Putative acyl-CoA dehydrogenase (PA14_31580), Pseudomonas aeruginosa

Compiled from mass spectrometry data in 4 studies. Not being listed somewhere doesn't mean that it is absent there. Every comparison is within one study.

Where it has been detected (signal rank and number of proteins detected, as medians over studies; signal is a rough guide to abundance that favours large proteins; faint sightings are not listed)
pellicle biofilm	#1200 of 1800 (1 study)
cultured cells	#1600 of 2700 (3 studies, 1600 to 2700)

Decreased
nutrient-replete growth vs 48 h nitrogen starvation [Pseudomonas aeruginosa UCBPP-PA14 cells in MOPS minimal medium]: 1.8x (n=4)
3 h vs 1 h of growth [Pseudomonas aeruginosa PA14 liquid cultures]: 1.8x (n=4)